**argC1 – N-acetyl-gamma-glutamyl-phosphate reductase 1 in Pseudomonas putida**

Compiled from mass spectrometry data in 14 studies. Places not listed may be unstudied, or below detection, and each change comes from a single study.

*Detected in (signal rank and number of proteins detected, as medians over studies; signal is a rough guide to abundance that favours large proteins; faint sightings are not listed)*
• cultured cells [no. 310 of 1900 (14 studies, middle half 250 to 380)]

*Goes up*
• Pseudomonas putida KT2440 isoprenol-producing CRISPRi strains | CRISPRi of PP_0812, PP_0815 vs control strain | 1.5-fold (n=3)
• Pseudomonas putida KT2440 CRISPRi strains engineered for isoprenol production | CRISPRi PP_0368+PP_0751+PP_4189 vs control strain | 1.5-fold (n=3)

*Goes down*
• engineered Pseudomonas putida KT2440 strain 2162 cells | gacA deletion vs parent strain | 1.6-fold (n=4)